APZ42_018550, Tripeptidyl-peptidase 2 in Daphnia magna [A0A164Z0H6]

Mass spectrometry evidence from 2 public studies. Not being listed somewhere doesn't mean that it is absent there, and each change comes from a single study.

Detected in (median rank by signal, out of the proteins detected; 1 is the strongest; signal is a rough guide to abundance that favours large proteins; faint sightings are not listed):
- whole organism [rank 860 of 2300 (1 study)]
- gut [rank 1400 of 5000 (1 study)]
- whole body [rank 1300 of 4400 (1 study)]